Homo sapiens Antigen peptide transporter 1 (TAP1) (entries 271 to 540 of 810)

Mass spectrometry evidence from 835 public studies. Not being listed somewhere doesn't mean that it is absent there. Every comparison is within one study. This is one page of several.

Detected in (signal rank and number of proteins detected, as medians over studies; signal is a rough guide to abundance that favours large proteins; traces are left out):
AMO-1 cells | no. 2300 of 5300 (1 study)
colon | no. 2100 of 4400 (5 studies, 1900 to 2600)
CuFi-5 cells | no. 1900 of 3700 (1 study)
SK-BR-3 cells | no. 2300 of 5600 (1 study)
LPS141 cells | no. 2600 of 6600 (1 study)
HFF-1 cells | no. 2700 of 7200 (2 studies, 2200 to 3200)
esophageal epithelium | no. 1600 of 2500 (1 study)
thyroid gland | no. 2000 of 4100 (2 studies, 1900 to 2200)
mesangial cells | no. 2600 of 6800 (1 study)
skull | no. 2100 of 4200 (2 studies, 1400 to 2700)
AML cells | no. 2500 of 6000 (3 studies, 1800 to 4100)
LGG275 astrocytoma cells | no. 2300 of 5300 (1 study)
RCC4 cells | no. 2600 of 6300 (1 study)
intracellular in epithelial cells (Pseudomonas aeruginosa with Homo sapiens) | no. 2100 of 4200 (1 study)
NB4 cells | no. 2300 of 4900 (2 studies, 910 to 3600)
MRC-5 cells (Homo sapiens with Simian adenovirus Y25 with Severe acute respiratory syndrome coronavirus 2) | no. 2500 of 5900 (1 study)
HaCaT cells | no. 2500 of 5800 (5 studies, 1100 to 3700)
NCI-H1975 cells | no. 2400 of 5500 (2 studies, 1900 to 3000)
DU145 cells | no. 2600 of 6200 (2 studies, 850 to 4300)
mesenchymal stem cells | no. 2600 of 6300 (3 studies, 1600 to 2900)
HepG2 cells | no. 2700 of 6700 (17 studies, middle half 2100 to 3100)
HCT-15 cells | no. 2400 of 5400 (1 study)
blood | no. 1900 of 3400 (1 study)
KURAMOCHI cells | no. 2300 of 5100 (1 study)
Mono-Mac-6 cells | no. 2600 of 6000 (1 study)
HL-60 cells | no. 2500 of 5500 (2 studies, 2100 to 2800)
SU-DIPGXIII cells | no. 1700 of 2600 (1 study)
cardiac endothelial cells | no. 3000 of 8400 (1 study)
olfactory neuroepithelial cells | no. 1800 of 2900 (1 study)
CaOV3 cells | no. 2400 of 5000 (1 study)
cervical squamous cell carcinoma cells | no. 2600 of 6300 (1 study)
bronchial epithelial cells | no. 2300 of 4600 (2 studies, 1600 to 2900)
WPMY-1 cells | no. 1900 of 3100 (1 study)
kidney tubules | no. 2400 of 5000 (1 study)
LS180 cells | no. 3500 of 11000 (1 study)
rectal cancer | no. 2100 of 4000 (1 study)
EGI-1 cells | no. 2600 of 5800 (1 study)
SK-MEL-2 cells | no. 2700 of 6600 (1 study)
Jurkat cells | no. 2800 of 6800 (11 studies, middle half 2400 to 3300)
SNU-C5 cells (Homo sapiens with Escherichia coli) | no. 3300 of 9100 (1 study)
lung endothelial cells | no. 3100 of 8500 (1 study)
H1299 cells | no. 3000 of 7500 (2 studies, 2700 to 3200)
LOUCY cells | no. 2100 of 3600 (1 study)
U-937 cells | no. 2700 of 6100 (4 studies, 1800 to 3400)
PL-21 cells | no. 2600 of 5700 (1 study)
N/TERT keratinocytes | no. 2400 of 4700 (1 study)
1BR3-hTERT cells | no. 3000 of 7400 (1 study)
blastocyst | no. 2600 of 5800 (1 study)
skull bone marrow | no. 2300 of 4300 (1 study)
liver spheroids | no. 2700 of 5900 (1 study)
iPSC-derived endothelial cells | no. 2900 of 6700 (1 study)
iPSC-derived macrophages | no. 2500 of 5300 (3 studies, 2300 to 2900)
HK-2 cells | no. 2400 of 4600 (2 studies, 2200 to 2500)
SK-HEP-1 cells | no. 2100 of 3600 (1 study)
dermal microvascular endothelial cells | no. 2900 of 6700 (2 studies, 2400 to 3400)
GP2d cells | no. 2800 of 6200 (1 study)
Ewing sarcoma cells | no. 3000 of 7300 (1 study)
H1944 cells | no. 1800 of 2700 (1 study)
SNU-C5 cells | no. 3200 of 8000 (1 study)
HEL92.1.7 cells | no. 2700 of 5800 (1 study)
SK-OV-3 cells | no. 2300 of 4400 (4 studies, 1300 to 2800)
amniotic fluid cells | no. 1800 of 2700 (1 study)
MM6 cells | no. 2700 of 5900 (1 study)
myocardium | no. 2800 of 6000 (1 study)
meninges | no. 2000 of 3100 (1 study)
giant cell tumor of bone cells | no. 3000 of 7000 (1 study)
vertebra | no. 2700 of 5700 (1 study)
HT-29 cells | no. 3300 of 8300 (4 studies, 1100 to 4800)
AC16 cells | no. 2900 of 6500 (2 studies, 2100 to 3700)
PC-3 cells | no. 2700 of 5800 (8 studies, middle half 2300 to 3000)
BT-549 cells | no. 3000 of 7000 (1 study)
synovial fibroblasts | no. 2800 of 6000 (1 study)
SK-MEL-28 cells | no. 3800 of 11000 (1 study)
microglia | no. 3100 of 7200 (1 study)
brain microvascular endothelial cells | no. 2500 of 4700 (4 studies, 2100 to 3500)
occipital artery | no. 2400 of 4200 (1 study)
mitral valve | no. 2000 of 3000 (1 study)
cortical organoids | no. 2600 of 4900 (2 studies, 2000 to 3100)
glioblastoma tumor | no. 2100 of 3100 (1 study)
endothelial cells | no. 2400 of 4300 (1 study)
dermal fibroblasts | no. 2800 of 5700 (7 studies, 1100 to 3700)
retinal pigment epithelium | no. 3100 of 7100 (1 study)
A549-ACE2 cells (Homo sapiens with Severe acute respiratory syndrome-related coronavirus) | no. 2800 of 5700 (1 study)
myotubes | no. 2600 of 4800 (1 study)
liver | no. 2600 of 4900 (14 studies, middle half 2100 to 3300)
HT-1080 cells | no. 3400 of 8500 (2 studies, 3400 to 3500)
MFM223 and MDA-MB-231 cells | no. 3100 of 6900 (1 study)
SKOV3-IP1 cells | no. 2900 of 6300 (1 study)
SKM-1 cells | no. 2900 of 6000 (1 study)
bone marrow mesenchymal stem cells | no. 2800 of 5500 (2 studies, 2700 to 2900)
cancer cell lines | no. 3000 of 6600 (1 study)
LN-229 cells | no. 2000 of 2900 (1 study)
bladder cancer cell lines | no. 2600 of 4900 (1 study)
BT-474 cells | no. 3300 of 7700 (2 studies, 3000 to 3600)
exocrine pancreas parenchyma | no. 2900 of 5900 (1 study)
HFFF-TERT fibroblasts (Homo sapiens with Human betaherpesvirus 5) | no. 3200 of 7000 (2 studies, 2600 to 3700)
cytotrophoblast progenitor cells | no. 2000 of 2900 (1 study)
breast | no. 3100 of 6600 (2 studies, 2200 to 3900)
bone marrow mesenchymal stromal cells | no. 2600 of 4800 (2 studies, 2000 to 3300)
coronary artery smooth muscle cells | no. 2300 of 3800 (1 study)
A549 cells (Homo sapiens with Influenza A virus) | no. 3200 of 7100 (4 studies, 2500 to 3800)
H460 cells | no. 2100 of 3000 (1 study)
HCT116 cells | no. 3000 of 6300 (19 studies, middle half 2700 to 3500)
subcutaneous adipose tissue | no. 2700 of 4800 (2 studies, 2600 to 2700)
A-498 cells | no. 3300 of 7400 (1 study)
A549 cells | no. 3100 of 6700 (18 studies, middle half 2200 to 3700)
MOLT-16 cells | no. 2200 of 3400 (1 study)
RC-K8 cells | no. 3400 of 7800 (1 study)
TEX cells | no. 3200 of 6800 (1 study)
low-density neutrophils | no. 2100 of 3100 (1 study)
HPNE cells | no. 2700 of 4900 (1 study)
SEM cells | no. 3500 of 8100 (1 study)
bronchial epithelial cells (Homo sapiens with Severe acute respiratory syndrome coronavirus 2) | no. 2800 of 5400 (1 study)
451Lu cells | no. 2400 of 4000 (1 study)
SK-N-BE(2) cells | no. 3400 of 7600 (1 study)
OCI-AML2 cells | no. 2800 of 5200 (2 studies, 2500 to 3200)
nasal epithelium ALI culture (Homo sapiens with Severe acute respiratory syndrome coronavirus 2) | no. 2600 of 4300 (1 study)
differentiated neural progenitor cells | no. 3000 of 5900 (1 study)
RPTEC/TERT1 cells | no. 2500 of 4000 (1 study)
HCCLM3 cells | no. 3000 of 5800 (1 study)
PEER cells | no. 2300 of 3400 (1 study)
testis | no. 3000 of 5700 (1 study)
HBEC3-KT cells | no. 2700 of 4600 (1 study)
hepatocyte spheroids | no. 2200 of 3200 (1 study)
A549-ACE2 cells (Homo sapiens with Severe acute respiratory syndrome coronavirus 2) | no. 3100 of 6000 (2 studies, 2900 to 3200)
MDA-MB-231-LM2 cells | no. 2900 of 5600 (1 study)
NCI-H1568 cells | no. 3300 of 7200 (1 study)
HLE-B3 cells | no. 2700 of 4600 (1 study)
KM12 cells | no. 2900 of 5500 (2 studies, 2200 to 3700)
Hep3B2.1-7 cells | no. 3200 of 6600 (1 study)
A431 cells | no. 3500 of 7900 (3 studies, 2200 to 5100)
pancreatic islets | no. 3000 of 5800 (2 studies, 1800 to 4300)
bronchial epithelial cells (Homo sapiens with Severe acute respiratory syndrome-related coronavirus) | no. 2900 of 5400 (1 study)
THP-1 cells (Homo sapiens with Semliki Forest virus) | no. 2800 of 4900 (1 study)
olfactory bulb | no. 2300 of 3300 (1 study)
Caco-2 cells (Homo sapiens with Severe acute respiratory syndrome coronavirus 2) | no. 3200 of 6300 (2 studies, 3000 to 3300)
endometrium | no. 2500 of 4000 (1 study)
brain endothelial cells | no. 3700 of 8500 (1 study)
HPAF-II cells | no. 2500 of 3800 (2 studies, 1700 to 3300)
A1847 cells | no. 2700 of 4400 (1 study)
honeycomb cyst airway | no. 2400 of 3500 (1 study)
MOLM-13 cells | no. 3100 of 5800 (3 studies, 2200 to 3200)
low-grade serous ovarian carcinoma cell lines | no. 3000 of 5500 (1 study)
iPSC-derived microglia | no. 2700 of 4500 (2 studies, 1200 to 4200)
lung microvascular endothelial cells | no. 2700 of 4600 (1 study)
A549-ACE2 cells | no. 3100 of 6000 (2 studies, 2800 to 3400)
OCI-AML5 cells | no. 3100 of 5900 (1 study)
Tig120 fibroblasts | no. 2400 of 3500 (1 study)
MCF7 and T47D cells | no. 3500 of 7400 (1 study)
TT cells | no. 3700 of 8100 (1 study)
peripheral blood leukocytes | no. 2600 of 4100 (1 study)
umbilical vein endothelial cells | no. 3200 of 5900 (3 studies, 2000 to 3700)
right atrium | no. 3000 of 5300 (1 study)
HUVEC | no. 3300 of 6300 (6 studies, 640 to 4100)
pancreas | no. 3300 of 6300 (2 studies, 2900 to 3600)
aortic endothelial cells | no. 3800 of 8600 (1 study)
heart left ventricle | no. 3400 of 6800 (2 studies, 3100 to 3700)
SK-MEL-147 cells | no. 3700 of 8000 (1 study)
primary hepatocytes | no. 3100 of 5400 (2 studies, 2800 to 3400)
brain | no. 3200 of 5700 (2 studies, 3100 to 3200)
left atrium | no. 3000 of 5300 (1 study)
skin-derived mast cells | no. 2700 of 4100 (1 study)
cardiac fibroblasts | no. 2600 of 3900 (1 study)
MCF-7 cells | no. 3600 of 7100 (12 studies, middle half 2800 to 4000)
RS4;11 cells | no. 3200 of 5800 (1 study)
U-87 MG cells | no. 3600 of 7400 (3 studies, 1500 to 3800)
HFFF-TERT fibroblasts | no. 3500 of 6900 (2 studies, 3300 to 3700)
carotid atherosclerotic plaque | no. 2800 of 4400 (1 study)
OECM-1 cells | no. 3500 of 6700 (1 study)
KM12L4a cells | no. 3200 of 5600 (1 study)
right atrial appendage | no. 2700 of 3900 (1 study)
Flp-In T-REx 293 cells | no. 3900 of 8300 (1 study)
OVSAHO cells | no. 3000 of 5000 (1 study)
KBM-7 cells | no. 3700 of 7500 (1 study)
ML-2 cells | no. 3300 of 5800 (1 study)
hepatocytes | no. 3100 of 5200 (2 studies, 2800 to 3400)
HepAD38 cells | no. 2900 of 4400 (1 study)
BeWo b30 cells | no. 2700 of 4000 (1 study)
aortic valve | no. 2700 of 3800 (1 study)
patient-derived glioblastoma cells | no. 2800 of 4100 (1 study)
colorectal cancer organoids | no. 3400 of 6200 (1 study)
kidney | no. 2700 of 3900 (3 studies, 550 to 3300)
JeKo-1 cells | no. 3200 of 5500 (1 study)
brainstem | no. 2800 of 4000 (1 study)
nasal epithelium ALI culture | no. 2900 of 4300 (1 study)
A549 cells (Homo sapiens with Influenza B virus) | no. 3200 of 5300 (1 study)
U2OS cells | no. 3600 of 6600 (13 studies, middle half 2700 to 4100)
fibroblasts (Homo sapiens with human cytomegalovirus) | no. 3600 of 6600 (1 study)
interventricular septum | no. 3300 of 5400 (1 study)
HMC3 cells | no. 4000 of 8100 (2 studies, 3700 to 4200)
fibroblasts (Homo sapiens with Murine respirovirus) | no. 3800 of 7300 (1 study)
medulloblastoma tumor | no. 4000 of 8300 (1 study)
transplanted colon organoids | no. 3000 of 4700 (1 study)
HFFF-TERT fibroblasts (Homo sapiens with Vaccinia virus) | no. 3700 of 6900 (2 studies, 3500 to 3900)
HFFF-TERT fibroblasts (Homo sapiens with human cytomegalovirus) | no. 3400 of 5800 (1 study)
MV4-11 cells | no. 3800 of 7000 (4 studies, 2700 to 4300)
HEK293 cells | no. 3800 of 7200 (19 studies, middle half 3500 to 4400)
kidney cortex | no. 3600 of 6200 (1 study)
HFFF2 cells (Homo sapiens with Human betaherpesvirus 5) | no. 3800 of 6800 (1 study)
LS174T cells | no. 3600 of 6000 (1 study)
ARPE-19 cells | no. 4200 of 8300 (1 study)
colon organoids | no. 4000 of 7500 (1 study)
hTERT RPE-1 cells | no. 4100 of 7800 (2 studies, 3400 to 4800)
vertebra bone marrow | no. 3400 of 5400 (1 study)
mammary xenograft tumor (Homo sapiens with Mus musculus) | no. 4200 of 8300 (1 study)
HaCaT cells (Homo sapiens with Human alphaherpesvirus 1) | no. 3600 of 5800 (1 study)
iPSC-derived cardioids | no. 3200 of 4600 (1 study)
fibroblasts (Homo sapiens with Human betaherpesvirus 5) | no. 3900 of 6900 (1 study)
prostate cancer cells | no. 4300 of 8400 (2 studies, 2300 to 6300)
HAP1 cells | no. 4000 of 7200 (6 studies, 2200 to 4200)
Huh7 cells | no. 4000 of 7300 (4 studies, 2500 to 5700)
HFFF2 cells | no. 3900 of 6700 (1 study)
OCI-AML3 cells | no. 3400 of 5200 (2 studies, 2800 to 4100)
U1 cells (Homo sapiens with Human immunodeficiency virus 1) | no. 3800 of 6400 (1 study)
OV231 cells | no. 4000 of 7200 (1 study)
prostate cancer organoids | no. 4000 of 7100 (1 study)
LNCaP AI cells | no. 3900 of 6700 (1 study)
induced pluripotent stem cells | no. 4100 of 7200 (3 studies, 3800 to 4300)
LNCaP cells | no. 3800 of 6400 (4 studies, 3100 to 5000)
SIG-M5 cells | no. 3700 of 5800 (1 study)
exocrine pancreas | no. 3900 of 6700 (1 study)
SW480 cells | no. 4300 of 7900 (5 studies, 3000 to 5000)
T-REx-293 cells | no. 4600 of 8900 (1 study)
left ventricle | no. 3800 of 6200 (3 studies, 2900 to 4100)
urothelial cells | no. 4200 of 7500 (1 study)
WM239A cells | no. 4100 of 7200 (1 study)
MIA PaCa-2 cells | no. 4000 of 6800 (5 studies, 3000 to 4300)
medulloblastoma | no. 4300 of 7700 (2 studies, 4000 to 4600)
GSC456 glioblastoma stem cells | no. 4200 of 7000 (1 study)
luminal progenitor cells | no. 3800 of 5800 (1 study)
prefrontal cortex | no. 4600 of 8500 (1 study)
renal proximal tubular epithelial cells | no. 4300 of 7500 (1 study)
renal proximal tubular epithelial cells (Homo sapiens with BK polyomavirus) | no. 4300 of 7500 (1 study)
K562 cells | no. 4500 of 8100 (3 studies, 1900 to 4900)
PLB-985 cells | no. 3900 of 5900 (1 study)
22Rv1 cells | no. 4000 of 6300 (4 studies, 2400 to 4200)
urothelial cells (Homo sapiens with BK polyomavirus) | no. 4400 of 7500 (1 study)
choroid plexus organoids | no. 4000 of 6300 (1 study)
cardiac organoids | no. 4100 of 6600 (1 study)
pelvis bone marrow | no. 3800 of 5500 (1 study)
2-cell embryo | no. 4000 of 6100 (1 study)
SW620 cells | no. 4500 of 7900 (1 study)
H441 cells | no. 4500 of 7700 (2 studies, 3800 to 5300)
BJ-5ta cells | no. 4100 of 6400 (1 study)
A375 cells | no. 4700 of 8000 (4 studies, 3300 to 5800)
A549-hACE2 cells (Homo sapiens with Severe acute respiratory syndrome coronavirus 2) | no. 4400 of 6700 (1 study)
A549-hACE2 cells | no. 4400 of 6700 (1 study)
articular chondrocytes | no. 4700 of 7200 (1 study)
293T cells | no. 4900 of 7600 (1 study)
KM12SM cells | no. 4700 of 6700 (1 study)
HEK293T cells | no. 4900 of 7300 (5 studies, 3700 to 6300)
293T cells (Homo sapiens with Severe acute respiratory syndrome coronavirus 2) | no. 5000 of 7600 (1 study)
cerebral organoids | no. 5100 of 7800 (1 study)
lentoid bodies | no. 5700 of 8700 (1 study)
1321N1 cells | no. 6600 of 11000 (1 study)
embryoid bodies | no. 6400 of 9500 (1 study)

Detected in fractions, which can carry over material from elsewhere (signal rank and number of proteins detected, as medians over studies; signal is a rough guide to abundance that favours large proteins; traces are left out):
P493-6 cells, membranes | no. 220 of 2700 (1 study)
HT-1197 cells, amyloid fraction | no. 210 of 1500 (1 study)
RT4 cells, amyloid fraction | no. 210 of 1300 (1 study)
lung, extracellular vesicles | no. 290 of 1800 (1 study)
PNT2 cells, membranes | no. 390 of 3000 (1 study)
glioblastoma cells, mitochondria-associated membranes | no. 610 of 7500 (1 study)
myeloma cell lines, cell surface | no. 210 of 850 (1 study)
primary NK cells, extracellular vesicles | no. 300 of 1700 (1 study)
SHEP21N cells, membranes | no. 470 of 3200 (1 study)
THP-1 macrophages, lipid droplets | no. 330 of 1600 (1 study)
trophectoderm stem cells, nanovesicles | no. 400 of 2100 (1 study)
lung adenocarcinoma cell lines, membranes | no. 430 of 2200 (1 study)
MRC-5 cells, membranes | no. 500 of 2800 (1 study)
plasma cells, cell surface | no. 560 of 3500 (1 study)